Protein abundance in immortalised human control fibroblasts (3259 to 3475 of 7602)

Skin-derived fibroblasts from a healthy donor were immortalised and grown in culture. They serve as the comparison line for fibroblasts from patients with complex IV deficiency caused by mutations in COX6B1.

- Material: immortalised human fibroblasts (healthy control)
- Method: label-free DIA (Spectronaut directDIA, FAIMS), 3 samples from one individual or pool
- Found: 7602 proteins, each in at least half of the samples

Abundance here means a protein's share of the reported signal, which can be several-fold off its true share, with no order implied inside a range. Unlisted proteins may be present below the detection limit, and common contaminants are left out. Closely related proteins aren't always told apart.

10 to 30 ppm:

| gene | description |
| --- | --- |
| ACTR10 | Actin-related protein 10 |
| AFG2A | ATPase family gene 2 protein homolog A |
| AGO1 | Protein argonaute-1 |
| AGPAT1 | 1-acyl-sn-glycerol-3-phosphate acyltransferase alpha |
| ANAPC2 | Anaphase-promoting complex subunit 2 |
| APPL2 | DCC-interacting protein 13-beta |
| ARL8A | ADP-ribosylation factor-like protein 8A |
| ARMCX1 | Armadillo repeat-containing X-linked protein 1 |
| ATL1 | Atlastin-1 |
| B4GALT7 | Beta-1,4-galactosyltransferase 7 |
| BAD | Bcl2-associated agonist of cell death |
| BAIAP2 | BAR/IMD domain-containing adapter protein 2 |
| BAK1 | Bcl-2 homologous antagonist/killer |
| BCAM | Basal cell adhesion molecule |
| BCKDHB | 2-oxoisovalerate dehydrogenase subunit beta, mitochondrial |
| BCKDK | Branched-chain alpha-ketoacid dehydrogenase kinase |
| BICD2 | Protein bicaudal D homolog 2 |
| BIN1 | Myc box-dependent-interacting protein 1 |
| BPTF | Nucleosome-remodeling factor subunit BPTF |
| CAPG | Macrophage-capping protein |
| CASP3 | Caspase-3 |
| CBLL1 | E3 ubiquitin-protein ligase Hakai |
| CC2D1A | Coiled-coil and C2 domain-containing protein 1A |
| CCDC90B | Coiled-coil domain-containing protein 90B, mitochondrial |
| CD99L2 | CD99 antigen-like protein 2 |
| CDR2 | Cerebellar degeneration-related protein 2 |
| CENPC | Centromere protein C |
| CHD1 | Chromodomain-helicase-DNA-binding protein 1 |
| CHID1 | Chitinase domain-containing protein 1 |
| CLIP1 | CAP-Gly domain-containing linker protein 1 |
| CMTM6 | CKLF-like MARVEL transmembrane domain-containing protein 6 |
| COL4A2 | Collagen alpha-2(IV) chain |
| CSNK1D | Casein kinase I isoform delta |
| CSNK1G3 | Casein kinase I isoform gamma-3 |
| CTHRC1 | Collagen triple helix repeat-containing protein 1 |
| CUSTOS | Protein CUSTOS |
| DCBLD2 | Discoidin, CUB and LCCL domain-containing protein 2 |
| DCTN4 | Dynactin subunit 4 |
| DCTN5 | Dynactin subunit 5 |
| DDX51 | ATP-dependent RNA helicase DDX51 |
| DFFA | DNA fragmentation factor subunit alpha |
| DIPK2A | Divergent protein kinase domain 2A |
| DMAC2L | ATP synthase subunit s, mitochondrial |
| DNAJB14 | DnaJ homolog subfamily B member 14 |
| DNAJC1 | DnaJ homolog subfamily C member 1 |
| DNM3 | Dynamin-3 |
| DPP3 | Dipeptidyl peptidase 3 |
| DTD1 | D-aminoacyl-tRNA deacylase 1 |
| ECSIT | Evolutionarily conserved signaling intermediate in Toll pathway, mitochondrial |
| EDEM3 | ER degradation-enhancing alpha-mannosidase-like protein 3 |
| EIF2B4 | Translation initiation factor eIF2B subunit delta |
| EIF4G3 | Eukaryotic translation initiation factor 4 gamma 3 |
| EMILIN2 | EMILIN-2 |
| ENOPH1 | Enolase-phosphatase E1 |
| EOGT | EGF domain-specific O-linked N-acetylglucosamine transferase |
| EPHB3 | Ephrin type-B receptor 3 |
| EPS15 | Epidermal growth factor receptor substrate 15 |
| ERBB2 | Receptor tyrosine-protein kinase erbB-2 |
| EXOG | Nuclease EXOG, mitochondrial |
| EZH2 | Histone-lysine N-methyltransferase EZH2 |
| FAM111A | Serine protease FAM111A |
| FAM91A1 | Protein FAM91A1 |
| FBLN1 | Fibulin-1 |
| FBXW11 | F-box/WD repeat-containing protein 11 |
| FDX1 | Adrenodoxin, mitochondrial |
| FHOD1 | FH1/FH2 domain-containing protein 1 |
| FOXK1 | Forkhead box protein K1 |
| FXN | Frataxin, mitochondrial |
| FZD6 | Frizzled-6 |
| GATB | Glutamyl-tRNA(Gln) amidotransferase subunit B, mitochondrial |
| GK | Glycerol kinase |
| GLE1 | mRNA export factor GLE1 |
| GOLGA3 | Golgin subfamily A member 3 |
| GPR89A/GPR89B | Golgi pH regulator A |
| GSK3B | Glycogen synthase kinase-3 beta |
| GSTM3 | Glutathione S-transferase Mu 3 |
| GTF3C3 | General transcription factor 3C polypeptide 3 |
| GTPBP10 | GTP-binding protein 10 |
| GUK1 | Guanylate kinase |
| HDGFL2 | Hepatoma-derived growth factor-related protein 2 |
| HEATR3 | HEAT repeat-containing protein 3 |
| HNRNPLL | Heterogeneous nuclear ribonucleoprotein L-like |
| HRAS | GTPase HRas |
| HYCC1 | Hyccin |
| HYPK | Huntingtin-interacting protein K |
| IBA57 | Iron-sulfur cluster assembly factor IBA57, mitochondrial |
| ICE1 | Little elongation complex subunit 1 |
| IFT25 | Intraflagellar transport protein 25 homolog |
| IGF2BP1 | Insulin-like growth factor 2 mRNA-binding protein 1 |
| INCENP | Inner centromere protein |
| INTS10 | Integrator complex subunit 10 |
| ITCH | E3 ubiquitin-protein ligase Itchy homolog |
| JUN | Transcription factor Jun |
| JUND | Transcription factor JunD |
| KNSTRN | Small kinetochore-associated protein |
| KRT7 | Keratin, type II cytoskeletal 7 |
| LAMTOR4 | Ragulator complex protein LAMTOR4 |
| LCLAT1 | Lysocardiolipin acyltransferase 1 |
| LDAH | Lipid droplet-associated hydrolase |
| LRP6 | Low-density lipoprotein receptor-related protein 6 |
| LSM14B | Protein LSM14 homolog B |
| LTV1 | Protein LTV1 homolog |
| MAN2B2 | Epididymis-specific alpha-mannosidase |
| MED12 | Mediator of RNA polymerase II transcription subunit 12 |
| MMAB | Corrinoid adenosyltransferase MMAB |
| MTX3 | Metaxin-3 |
| NAA25 | N-alpha-acetyltransferase 25, NatB auxiliary subunit |
| NACC1 | Nucleus accumbens-associated protein 1 |
| NADK2 | NAD kinase 2, mitochondrial |
| NCOR2 | Nuclear receptor corepressor 2 |
| NELFB | Negative elongation factor B |
| NEMP1 | Nuclear envelope integral membrane protein 1 |
| NFIX | Nuclear factor 1 X-type |
| NFYC | Nuclear transcription factor Y subunit gamma |
| NIF3L1 | NIF3-like protein 1 |
| NOSIP | Nitric oxide synthase-interacting protein |
| NRF1 | Nuclear respiratory factor 1 |
| NSMCE4A | Non-structural maintenance of chromosomes element 4 homolog A |
| NVL | Nuclear valosin-containing protein-like |
| OXSR1 | Serine/threonine-protein kinase OSR1 |
| PACSIN3 | Protein kinase C and casein kinase substrate in neurons protein 3 |
| PAPOLA | Poly(A) polymerase alpha |
| PCCA | Propionyl-CoA carboxylase alpha chain, mitochondrial |
| PCNP | PEST proteolytic signal-containing nuclear protein |
| PCYOX1L | Prenylcysteine oxidase 1-like |
| PEX11B | Peroxisomal membrane protein 11B |
| PGM1 | Phosphoglucomutase-1 |
| PIP4K2A | Phosphatidylinositol 5-phosphate 4-kinase type-2 alpha |
| PIP4K2B | Phosphatidylinositol 5-phosphate 4-kinase type-2 beta |
| PLK1 | Serine/threonine-protein kinase PLK1 |
| PLPBP | Pyridoxal phosphate homeostasis protein |
| PMF1 | Polyamine-modulated factor 1 |
| PMM2 | Phosphomannomutase 2 |
| PMVK | Phosphomevalonate kinase |
| PON2 | Serum paraoxonase/arylesterase 2 |
| PPP3CA | Protein phosphatase 3 catalytic subunit alpha |
| PPP3R1 | Calcineurin subunit B type 1 |
| PPT2 | Lysosomal thioesterase PPT2 |
| PREP | Prolyl endopeptidase |
| PRRX1 | Paired mesoderm homeobox protein 1 |
| PRXL2C | Peroxiredoxin-like 2C |
| PSEN1 | Presenilin-1 |
| PTMA | Prothymosin alpha |
| PTPN23 | Tyrosine-protein phosphatase non-receptor type 23 |
| PURB | Transcriptional regulator protein Pur-beta |
| PUS1 | Pseudouridylate synthase 1 homolog |
| PXN | Paxillin |
| QRSL1 | Glutamyl-tRNA(Gln) amidotransferase subunit A, mitochondrial |
| RASA3 | Ras GTPase-activating protein 3 |
| RBM26 | RNA-binding protein 26 |
| RBMX2 | RNA-binding motif protein, X-linked 2 |
| RBPJ | Recombining binding protein suppressor of hairless |
| RBPMS | RNA-binding protein with multiple splicing |
| RBX1 | E3 ubiquitin-protein ligase RBX1 |
| RMND1 | Required for meiotic nuclear division protein 1 homolog |
| RNASEH2A | Ribonuclease H2 subunit A |
| RNF149 | E3 ubiquitin-protein ligase RNF149 |
| RNF2 | E3 ubiquitin-protein ligase RING2 |
| ROCK1 | Rho-associated protein kinase 1 |
| RSRC2 | Arginine/serine-rich coiled-coil protein 2 |
| RUNX2 | Runt-related transcription factor 2 |
| SCML2 | Sex comb on midleg-like protein 2 |
| SF3B4 | Splicing factor 3B subunit 4 |
| SGPP1 | Sphingosine-1-phosphate phosphatase 1 |
| SHOC2 | Leucine-rich repeat protein SHOC-2 |
| SLC25A25 | Mitochondrial adenyl nucleotide antiporter SLC25A25 |
| SLC25A32 | Solute carrier family 25 member 32 |
| SLC44A1 | Choline transporter-like protein 1 |
| SLC52A2 | Solute carrier family 52, riboflavin transporter, member 2 |
| SMAD3 | Mothers against decapentaplegic homolog 3 |
| SMARCA2 | SWI/SNF-related matrix-associated actin-dependent regulator of chromatin subfamily A member 2 |
| SNX18 | Sorting nexin-18 |
| SPG21 | Maspardin |
| SRC | Proto-oncogene tyrosine-protein kinase Src |
| SRFBP1 | Serum response factor-binding protein 1 |
| STK10 | Serine/threonine-protein kinase 10 |
| SUDS3 | Sin3 histone deacetylase corepressor complex component SDS3 |
| SUSD5 | Sushi domain-containing protein 5 |
| SYNGR2 | Synaptogyrin-2 |
| SYTL4 | Synaptotagmin-like protein 4 |
| TAF9 | Transcription initiation factor TFIID subunit 9 |
| TBC1D15 | TBC1 domain family member 15 |
| TBC1D24 | TBC1 domain family member 24 |
| TBCD | Tubulin-specific chaperone D |
| TBCE | Tubulin-specific chaperone E |
| TBK1 | Serine/threonine-protein kinase TBK1 |
| TERF2 | Telomeric repeat-binding factor 2 |
| TES | Testin |
| TFIP11 | Tuftelin-interacting protein 11 |
| TMEM160 | Transmembrane protein 160 |
| TMEM192 | Transmembrane protein 192 |
| TRAM2 | Translocating chain-associated membrane protein 2 |
| TRIM22 | E3 ubiquitin-protein ligase TRIM22 |
| TRNT1 | CCA tRNA nucleotidyltransferase 1, mitochondrial |
| TTF2 | Transcription termination factor 2 |
| TWSG1 | Twisted gastrulation protein homolog 1 |
| TXNDC17 | Thioredoxin domain-containing protein 17 |
| TXNRD2 | Thioredoxin reductase 2, mitochondrial |
| TYW1 | S-adenosyl-L-methionine-dependent tRNA 4-demethylwyosine synthase TYW1 |
| UBL3 | Ubiquitin-like protein 3 |
| UGGT2 | UDP-glucose:glycoprotein glucosyltransferase 2 |
| USP48 | Ubiquitin carboxyl-terminal hydrolase 48 |
| VIRMA | Protein virilizer homolog |
| VMA12 | Vacuolar ATPase assembly protein VMA12 |
| VPS25 | Vacuolar protein-sorting-associated protein 25 |
| VTI1B | Vesicle transport through interaction with t-SNAREs homolog 1B |
| WAPL | Wings apart-like protein homolog |
| WASHC4 | WASH complex subunit 4 |
| WDR70 | WD repeat-containing protein 70 |
| WNK1 | Serine/threonine-protein kinase WNK1 |
| WRNIP1 | ATPase WRNIP1 |
| XPC | DNA repair protein complementing XP-C cells |
| XPO7 | Exportin-7 |
| XRN1 | 5'-3' exoribonuclease 1 |
| ZMAT2 | Zinc finger matrin-type protein 2 |
| ZNF148 | Zinc finger protein 148 |
| ZNF579 | Zinc finger protein 579 |